SLC25A13 (Solute carrier family 25 member 13), Bos taurus

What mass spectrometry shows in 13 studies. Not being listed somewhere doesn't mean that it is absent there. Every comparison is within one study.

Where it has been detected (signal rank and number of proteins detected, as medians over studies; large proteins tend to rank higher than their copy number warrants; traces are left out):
  embryo	rank 140 of 1700 (1 study)
  4-6 cell embryo	rank 260 of 1600 (1 study)
  8-12 cell embryo	rank 300 of 1600 (1 study)
  kidney	rank 570 of 5200 (1 study)
  granulosa cells	rank 1100 of 4100 (1 study)
  blastocyst	rank 990 of 2200 (2 studies, 450 to 1500)
  anterior pituitary	rank 1500 of 3800 (1 study)
  arcuate nucleus	rank 1700 of 4300 (1 study)
  sperm	rank 1200 of 2100 (2 studies, 1100 to 1200)
  myoblasts	rank 2700 of 4800 (1 study)

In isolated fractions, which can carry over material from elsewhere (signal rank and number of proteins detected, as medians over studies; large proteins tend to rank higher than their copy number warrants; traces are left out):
  heart, mitochondria	rank 360 of 3500 (1 study)
  rod outer segments, membranes	rank 820 of 2900 (1 study)

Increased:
  corpus luteum of German Fleckvieh dairy cows | pregnancy month >7 vs month 1-2 | 3.9× (n=8)

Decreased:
  pools of 4 in vivo-developed embryos from Holstein donor cows | blastocyst vs 8-12 cell stage | 2.3× (n=4)